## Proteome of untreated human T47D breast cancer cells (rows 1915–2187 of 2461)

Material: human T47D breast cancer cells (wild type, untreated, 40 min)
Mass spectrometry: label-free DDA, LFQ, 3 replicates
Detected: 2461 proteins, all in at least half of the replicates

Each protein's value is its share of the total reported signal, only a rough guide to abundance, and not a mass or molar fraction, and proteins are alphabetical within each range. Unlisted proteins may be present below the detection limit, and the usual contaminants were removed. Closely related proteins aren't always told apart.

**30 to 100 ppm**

| Gene name | Accession | Protein |
| --- | --- | --- |
| ADPRS | Q9NX46 | ADP-ribosylhydrolase ARH3 |
| ANO10 | Q9NW15 | Anoctamin-10 |
| AP1S2 | P56377 | AP-1 complex subunit sigma-2 |
| APOO | Q9BUR5 | MICOS complex subunit MIC26 |
| ARMC1 | Q9NVT9 | Armadillo repeat-containing protein 1 |
| ATAD1 | Q8NBU5 | Outer mitochondrial transmembrane helix translocase |
| AZGP1 | P25311 | Zinc-alpha-2-glycoprotein |
| BCCIP | Q9P287 | BRCA2 and CDKN1A-interacting protein |
| CA8 | P35219 | Carbonic anhydrase-related protein |
| CLASP2 | O75122 | CLIP-associating protein 2 |
| CNP | P09543 | 2',3'-cyclic-nucleotide 3'-phosphodiesterase |
| CORO7/PAM16 | P57737 | Coronin-7 |
| CPSF3 | Q9UKF6 | Cleavage and polyadenylation specificity factor subunit 3 |
| CSTF2 | P33240 | Cleavage stimulation factor subunit 2 |
| CTPS1 | P17812 | CTP synthase 1 |
| DDX54 | Q8TDD1 | ATP-dependent RNA helicase DDX54 |
| DNAAF5 | Q86Y56 | Dynein axonemal assembly factor 5 |
| DNAJC10 | Q8IXB1 | DnaJ homolog subfamily C member 10 |
| ELP1 | O95163 | Elongator complex protein 1 |
| ERGIC2 | Q96RQ1 | Endoplasmic reticulum-Golgi intermediate compartment protein 2 |
| EVPL | Q92817 | Envoplakin |
| EXOC5 | O00471 | Exocyst complex component 5 |
| FAM83H | Q6ZRV2 | Protein FAM83H |
| FBXO22 | Q8NEZ5 | F-box only protein 22 |
| FUCA1 | P04066 | Tissue alpha-L-fucosidase |
| GHDC | Q8N2G8 | GH3 domain-containing protein |
| GLYR1 | Q49A26 | Cytokine-like nuclear factor N-PAC |
| GNG5 | P63218 | Guanine nucleotide-binding protein G(I)/G(S)/G(O) subunit gamma-5 |
| GNL1 | P36915 | Guanine nucleotide-binding protein-like 1 |
| HMBS | P08397 | Porphobilinogen deaminase |
| HSPA13 | P48723 | Heat shock 70 kDa protein 13 |
| ILK | Q13418 | Scaffold protein ILK |
| KIF23 | Q02241 | Kinesin-like protein KIF23 |
| LANCL2 | Q9NS86 | LanC-like protein 2 |
| MBNL1 | Q9NR56 | Muscleblind-like protein 1 |
| MIEN1 | Q9BRT3 | Migration and invasion enhancer 1 |
| MKI67 | P46013 | Proliferation marker protein Ki-67 |
| MRPL21 | Q7Z2W9 | Large ribosomal subunit protein bL21m |
| MRPL51 | Q4U2R6 | Large ribosomal subunit protein mL51 |
| MRPS26 | Q9BYN8 | Small ribosomal subunit protein mS26 |
| MTDH | Q86UE4 | Protein LYRIC |
| MVK | Q03426 | Mevalonate kinase |
| NAE1 | Q13564 | NEDD8-activating enzyme E1 regulatory subunit |
| NDUFB3 | O43676 | NADH dehydrogenase [ubiquinone] 1 beta subcomplex subunit 3 |
| NDUFB6 | O95139 | NADH dehydrogenase [ubiquinone] 1 beta subcomplex subunit 6 |
| NOC3L | Q8WTT2 | Nucleolar complex protein 3 homolog |
| NUDCD2 | Q8WVJ2 | NudC domain-containing protein 2 |
| NUP62 | P37198 | Nuclear pore glycoprotein p62 |
| NXF1 | Q9UBU9 | Nuclear RNA export factor 1 |
| PAK1 | Q13153 | Serine/threonine-protein kinase PAK 1 |
| PCNP | Q8WW12 | PEST proteolytic signal-containing nuclear protein |
| PDAP1 | Q13442 | 28 kDa heat- and acid-stable phosphoprotein |
| PDS5A | Q29RF7 | Sister chromatid cohesion protein PDS5 homolog A |
| PEG10 | Q86TG7 | Retrotransposon-derived protein PEG10 |
| PGP | A6NDG6 | Glycerol-3-phosphate phosphatase |
| PLRG1 | O43660 | Pleiotropic regulator 1 |
| PON2 | Q15165 | Serum paraoxonase/arylesterase 2 |
| PPIL1 | Q9Y3C6 | Peptidyl-prolyl cis-trans isomerase-like 1 |
| PPIL3 | Q9H2H8 | Peptidyl-prolyl cis-trans isomerase-like 3 |
| PPP1R13L | Q8WUF5 | RelA-associated inhibitor |
| PPP3CA | Q08209 | Protein phosphatase 3 catalytic subunit alpha |
| PPP4R3A | Q6IN85 | Serine/threonine-protein phosphatase 4 regulatory subunit 3A |
| PTPMT1 | Q8WUK0 | Phosphatidylglycerophosphatase and protein-tyrosine phosphatase 1 |
| PURA | Q00577 | Transcriptional activator protein Pur-alpha |
| RBM38/RBM24 | Q9H0Z9 | RNA-binding protein 38 |
| RCOR1 | Q9UKL0 | REST corepressor 1 |
| RHOA | P61586 | Transforming protein RhoA |
| SDHAF2 | Q9NX18 | Succinate dehydrogenase assembly factor 2, mitochondrial |
| SEC24A | O95486 | Protein transport protein Sec24A |
| SEC24D | O94855 | Protein transport protein Sec24D |
| SF3B5 | Q9BWJ5 | Splicing factor 3B subunit 5 |
| SKIC2 | Q15477 | Superkiller complex protein 2 |
| SKIC3 | Q6PGP7 | Superkiller complex protein 3 |
| SNTB2 | Q13425 | Beta-2-syntrophin |
| SNW1 | Q13573 | SNW domain-containing protein 1 |
| SNX12 | Q9UMY4 | Sorting nexin-12 |
| TAF15 | Q92804 | TATA-binding protein-associated factor 2N |
| TIMM23/TIMM23B | O14925 | Mitochondrial import inner membrane translocase subunit Tim23 |
| TM9SF2 | Q99805 | Transmembrane 9 superfamily member 2 |
| TMEM14C | Q9P0S9 | Transmembrane protein 14C |
| TOMM34 | Q15785 | Mitochondrial import receptor subunit TOM34 |
| TOR1B | O14657 | Torsin-1B |
| TPMT | P51580 | Thiopurine S-methyltransferase |
| TRPS1 | Q9UHF7 | Zinc finger transcription factor Trps1 |
| UBQLN4 | Q9NRR5 | Ubiquilin-4 |
| UHRF1 | Q96T88 | E3 ubiquitin-protein ligase UHRF1 |
| VAMP8 | Q9BV40 | Vesicle-associated membrane protein 8 |
| VPS53 | Q5VIR6 | Vacuolar protein sorting-associated protein 53 homolog |

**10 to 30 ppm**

| Gene | Accession | Name |
| --- | --- | --- |
| AAMP | Q13685 | Angio-associated migratory cell protein |
| ABI1 | Q8IZP0 | Abl interactor 1 |
| AHNAK2 | Q8IVF2 | Protein AHNAK2 |
| ANKHD1 | Q8IWZ3 | Ankyrin repeat and KH domain-containing protein 1 |
| ANXA3 | P12429 | Annexin A3 |
| APIP | Q96GX9 | Methylthioribulose-1-phosphate dehydratase |
| ARL8A | Q96BM9 | ADP-ribosylation factor-like protein 8A |
| ATG3 | Q9NT62 | Ubiquitin-like-conjugating enzyme ATG3 |
| ATG7 | O95352 | Ubiquitin-like modifier-activating enzyme ATG7 |
| ATP13A1 | Q9HD20 | Endoplasmic reticulum transmembrane helix translocase |
| BRCC3 | P46736 | Lys-63-specific deubiquitinase BRCC36 |
| CCDC124 | Q96CT7 | Coiled-coil domain-containing protein 124 |
| CCDC22 | O60826 | Coiled-coil domain-containing protein 22 |
| CD46 | P15529 | Membrane cofactor protein |
| CD9 | P21926 | CD9 antigen |
| CDC27 | G5EA36 | Cell division cycle protein 27 homolog |
| CFL2 | Q9Y281 | Cofilin-2 |
| CHCHD2/CHCHD2P9 | Q9Y6H1 | Coiled-coil-helix-coiled-coil-helix domain-containing protein 2 |
| CHERP | Q8IWX8 | Calcium homeostasis endoplasmic reticulum protein |
| CHMP4B | Q9H444 | Charged multivesicular body protein 4b |
| CHMP5 | Q9NZZ3 | Charged multivesicular body protein 5 |
| CKS1B | P61024 | Cyclin-dependent kinases regulatory subunit 1 |
| CLPX | O76031 | ATP-dependent clpX-like chaperone, mitochondrial |
| CNOT9 | Q92600 | CCR4-NOT transcription complex subunit 9 |
| COG4 | Q9H9E3 | Conserved oligomeric Golgi complex subunit 4 |
| COG7 | P83436 | Conserved oligomeric Golgi complex subunit 7 |
| COG8 | Q96MW5 | Conserved oligomeric Golgi complex subunit 8 |
| COMMD8 | Q9NX08 | COMM domain-containing protein 8 |
| CPPED1 | Q9BRF8 | Serine/threonine-protein phosphatase CPPED1 |
| CRNKL1 | Q9BZJ0 | Crooked neck-like protein 1 |
| CSTF1 | Q05048 | Cleavage stimulation factor subunit 1 |
| CZIB | Q9NWV4 | CXXC motif containing zinc binding protein |
| DCUN1D5 | Q9BTE7 | DCN1-like protein 5 |
| DDRGK1 | Q96HY6 | DDRGK domain-containing protein 1 |
| DHCR24 | Q15392 | Delta(24)-sterol reductase |
| DLGAP4 | Q9Y2H0 | Disks large-associated protein 4 |
| DNASE2 | O00115 | Deoxyribonuclease-2-alpha |
| DNPEP | Q9ULA0 | Aspartyl aminopeptidase |
| DPCD | Q9BVM2 | Protein DPCD |
| DUSP23 | Q9BVJ7 | Dual specificity protein phosphatase 23 |
| DYNC1LI2 | O43237 | Cytoplasmic dynein 1 light intermediate chain 2 |
| EBNA1BP2 | Q99848 | Probable rRNA-processing protein EBP2 |
| EDF1 | O60869 | Endothelial differentiation-related factor 1 |
| EFHD2 | Q96C19 | EF-hand domain-containing protein D2 |
| EIF2B3 | Q9NR50 | Translation initiation factor eIF2B subunit gamma |
| EIF3J | O75822 | Eukaryotic translation initiation factor 3 subunit J |
| EPHX2 | P34913 | Bifunctional epoxide hydrolase 2 |
| EPM2AIP1 | Q7L775 | EPM2A-interacting protein 1 |
| ETFDH | Q16134 | Electron transfer flavoprotein-ubiquinone oxidoreductase, mitochondrial |
| EXOC1 | Q9NV70 | Exocyst complex component 1 |
| EXOC3 | O60645 | Exocyst complex component 3 |
| EXOSC2 | Q13868 | Exosome complex component RRP4 |
| FBXO2 | Q9UK22 | F-box only protein 2 |
| FKBP8 | Q14318 | Peptidyl-prolyl cis-trans isomerase FKBP8 |
| GALM | Q96C23 | Galactose mutarotase |
| GALNT3 | Q14435 | Polypeptide N-acetylgalactosaminyltransferase 3 |
| GID8 | Q9NWU2 | Glucose-induced degradation protein 8 homolog |
| GLRX5 | Q86SX6 | Glutaredoxin-related protein 5, mitochondrial |
| GLUL | P15104 | Glutamine synthetase |
| GMDS | O60547 | GDP-mannose 4,6 dehydratase |
| GNG12 | Q9UBI6 | Guanine nucleotide-binding protein G(I)/G(S)/G(O) subunit gamma-12 |
| GNL3 | Q9BVP2 | Guanine nucleotide-binding protein-like 3 |
| GPX8 | Q8TED1 | Probable glutathione peroxidase 8 |
| GTF3C4 | Q9UKN8 | General transcription factor 3C polypeptide 4 |
| GUK1 | Q16774 | Guanylate kinase |
| HBS1L | Q9Y450 | HBS1-like protein |
| HDGFL2 | Q7Z4V5 | Hepatoma-derived growth factor-related protein 2 |
| HERC4 | Q5GLZ8 | Probable E3 ubiquitin-protein ligase HERC4 |
| HMGCS1 | Q01581 | Hydroxymethylglutaryl-CoA synthase, cytoplasmic |
| HSPA14 | Q0VDF9 | Heat shock 70 kDa protein 14 |
| HSPB8 | Q9UJY1 | Heat shock protein beta-8 |
| HTATIP2 | Q9BUP3 | Protein HTATIP2 |
| IFT27 | Q9BW83 | Intraflagellar transport protein 27 homolog |
| ILKAP | Q9H0C8 | Integrin-linked kinase-associated serine/threonine phosphatase 2C |
| INTS7 | Q9NVH2 | Integrator complex subunit 7 |
| ISCA2 | Q86U28 | Iron-sulfur cluster assembly 2 homolog, mitochondrial |
| ITPK1 | Q13572 | Inositol-tetrakisphosphate 1-kinase |
| JMJD6 | Q6NYC1 | Bifunctional arginine demethylase and lysyl-hydroxylase JMJD6 |
| KDM2A | Q9Y2K7 | Lysine-specific demethylase 2A |
| KIF2A | O00139 | Kinesin-like protein KIF2A |
| KLC1 | Q07866 | Kinesin light chain 1 |
| LANCL1 | O43813 | Glutathione S-transferase LANCL1 |
| LIPA | P38571 | Lysosomal acid lipase/cholesteryl ester hydrolase |
| LRRFIP1 | Q32MZ4 | Leucine-rich repeat flightless-interacting protein 1 |
| LRSAM1 | Q6UWE0 | E3 ubiquitin-protein ligase LRSAM1 |
| LSM4 | Q9Y4Z0 | U6 snRNA-associated Sm-like protein LSm4 |
| MAPKAPK2 | P49137 | MAP kinase-activated protein kinase 2 |
| ME2 | P23368 | NAD-dependent malic enzyme, mitochondrial |
| METAP2 | P50579 | Methionine aminopeptidase 2 |
| MRPL10 | Q7Z7H8 | Large ribosomal subunit protein uL10m |
| MRPL16 | Q9NX20 | Large ribosomal subunit protein uL16m |
| MRPL20 | Q9BYC9 | Large ribosomal subunit protein bL20m |
| MRPL24 | Q96A35 | Large ribosomal subunit protein uL24m |
| MRPL33 | O75394 | Large ribosomal subunit protein bL33m |
| MRPL35 | Q9NZE8 | Large ribosomal subunit protein bL35m |
| MRPL40 | Q9NQ50 | Large ribosomal subunit protein mL40 |
| MRPL48 | Q96GC5 | Large ribosomal subunit protein mL48 |
| MRPL55 | Q7Z7F7 | Large ribosomal subunit protein mL55 |
| MRPL58 | Q14197 | Large ribosomal subunit protein mL62 |
| MRPL9 | Q9BYD2 | Large ribosomal subunit protein bL9m |
| MYO1B | O43795 | Unconventional myosin-Ib |
| NAAA | Q02083 | N-acylethanolamine-hydrolyzing acid amidase |
| NAPG | Q99747 | Gamma-soluble NSF attachment protein |
| NBN | O60934 | Nibrin |
| NCEH1 | Q6PIU2 | Neutral cholesterol ester hydrolase 1 |
| NCLN | Q969V3 | BOS complex subunit NCLN |
| NDUFAF4 | Q9P032 | NADH dehydrogenase [ubiquinone] 1 alpha subcomplex assembly factor 4 |
| NDUFB4 | O95168 | NADH dehydrogenase [ubiquinone] 1 beta subcomplex subunit 4 |
| NDUFB5 | O43674 | NADH dehydrogenase [ubiquinone] 1 beta subcomplex subunit 5, mitochondrial |
| NDUFV2 | P19404 | NADH dehydrogenase [ubiquinone] flavoprotein 2, mitochondrial |
| NELFB | Q8WX92 | Negative elongation factor B |
| NLE1 | Q9NVX2 | Notchless protein homolog 1 |
| NRAS/HRAS | P01111 | GTPase NRas |
| NUP160 | Q12769 | Nuclear pore complex protein Nup160 |
| NUP85 | Q9BW27 | Nuclear pore complex protein Nup85 |
| OGT | O15294 | UDP-N-acetylglucosamine--peptide N-acetylglucosaminyltransferase 110 kDa subunit |
| OPLAH | O14841 | 5-oxoprolinase |
| PBDC1 | Q9BVG4 | Protein PBDC1 |
| PBRM1 | Q86U86 | Protein polybromo-1 |
| PCYT2 | Q99447 | Ethanolamine-phosphate cytidylyltransferase |
| PDIA5 | Q14554 | Protein disulfide-isomerase A5 |
| PDK3 | Q15120 | [Pyruvate dehydrogenase (acetyl-transferring)] kinase isozyme 3, mitochondrial |
| PDPK1/PDPK2P | O15530 | 3-phosphoinositide-dependent protein kinase 1 |
| PDPR | Q8NCN5 | Pyruvate dehydrogenase phosphatase regulatory subunit, mitochondrial |
| PEX11B | O96011 | Peroxisomal membrane protein 11B |
| PHPT1 | Q9NRX4 | 14 kDa phosphohistidine phosphatase |
| PI4K2A | Q9BTU6 | Phosphatidylinositol 4-kinase type 2-alpha |
| PIGK | Q92643 | GPI-anchor transamidase |
| PIK3R4 | Q99570 | Phosphoinositide 3-kinase regulatory subunit 4 |
| PIN1 | Q13526 | Peptidyl-prolyl cis-trans isomerase NIMA-interacting 1 |
| PITHD1 | Q9GZP4 | PITH domain-containing protein 1 |
| PITPNB | P48739 | Phosphatidylinositol transfer protein beta isoform |
| PLGRKT | Q9HBL7 | Plasminogen receptor (KT) |
| PNPT1 | Q8TCS8 | Polyribonucleotide nucleotidyltransferase 1, mitochondrial |
| POLR1C | O15160 | DNA-directed RNA polymerases I and III subunit RPAC1 |
| PPIH | O43447 | Peptidyl-prolyl cis-trans isomerase H |
| PPP2R5C | Q13362 | Serine/threonine-protein phosphatase 2A 56 kDa regulatory subunit gamma isoform |
| PPP4C | P60510 | Serine/threonine-protein phosphatase 4 catalytic subunit |
| PRKCI | P41743 | Protein kinase C iota type |
| PRPF3 | O43395 | U4/U6 small nuclear ribonucleoprotein Prp3 |
| PRPF40A | O75400 | Pre-mRNA-processing factor 40 homolog A |
| RCL1 | Q9Y2P8 | RNA 3'-terminal phosphate cyclase-like protein |
| RPA2 | P15927 | Replication protein A 32 kDa subunit |
| RPL7L1 | Q6DKI1 | Ribosomal protein uL30-like |
| SCAF4 | O95104 | SR-related and CTD-associated factor 4 |
| SCAMP1 | O15126 | Secretory carrier-associated membrane protein 1 |
| SDF4 | Q9BRK5 | 45 kDa calcium-binding protein |
| SEC24B | O95487 | Protein transport protein Sec24B |
| SEPTIN5 | Q99719 | Septin-5 |
| SETD3 | Q86TU7 | Actin-histidine N-methyltransferase |
| SFXN3 | Q9BWM7 | Sideroflexin-3 |
| SHOC2 | Q9UQ13 | Leucine-rich repeat protein SHOC-2 |
| SIN3A | Q96ST3 | Paired amphipathic helix protein Sin3a |
| SMARCA1 | P28370 | SWI/SNF-related matrix-associated actin-dependent regulator of chromatin subfamily A member 1 |
| SMPDL3B | Q92485 | Acid sphingomyelinase-like phosphodiesterase 3b |
| SNAP23 | O00161 | Synaptosomal-associated protein 23 |
| SNRNP40 | Q96DI7 | U5 small nuclear ribonucleoprotein 40 kDa protein |
| SPCS3 | P61009 | Signal peptidase complex subunit 3 |
| SPRYD7 | Q5W111 | SPRY domain-containing protein 7 |
| STUB1 | Q9UNE7 | E3 ubiquitin-protein ligase CHIP |
| SUMO1 | P63165 | Small ubiquitin-related modifier 1 |
| SURF4 | O15260 | Surfeit locus protein 4 |
| TCAF1 | Q9Y4C2 | TRPM8 channel-associated factor 1 |
| TIMM8B | Q9Y5J9 | Mitochondrial import inner membrane translocase subunit Tim8 B |
| TK1 | P04183 | Thymidine kinase, cytosolic |
| TMTC3 | Q6ZXV5 | Protein O-mannosyl-transferase TMTC3 |
| TRIM3 | O75382 | Tripartite motif-containing protein 3 |
| TRMT61A | Q96FX7 | tRNA (adenine(58)-N(1))-methyltransferase catalytic subunit TRMT61A |
| TUBB2B | Q9BVA1 | Tubulin beta-2B chain |
| UBE2Z | Q9H832 | Ubiquitin-conjugating enzyme E2 Z |
| UBFD1 | O14562 | Ubiquitin domain-containing protein UBFD1 |
| UBLCP1 | Q8WVY7 | Ubiquitin-like domain-containing CTD phosphatase 1 |
| UROD | P06132 | Uroporphyrinogen decarboxylase |
| VAMP3 | Q15836 | Vesicle-associated membrane protein 3 |
| VPS33A | Q96AX1 | Vacuolar protein sorting-associated protein 33A |
| VPS36 | Q86VN1 | Vacuolar protein-sorting-associated protein 36 |
| WDHD1 | O75717 | WD repeat and HMG-box DNA-binding protein 1 |
| WDR12 | Q9GZL7 | Ribosome biogenesis protein WDR12 |
| WDR55 | Q9H6Y2 | WD repeat-containing protein 55 |
| XRCC1 | P18887 | DNA repair protein XRCC1 |
| YAP1 | P46937 | Transcriptional coactivator YAP1 |
| YARS2 | Q9Y2Z4 | Tyrosine--tRNA ligase, mitochondrial |
| YIPF5 | Q969M3 | Protein YIPF5 |
| ZC3H15 | Q8WU90 | Zinc finger CCCH domain-containing protein 15 |
| ZNF185 | O15231 | Zinc finger protein 185 |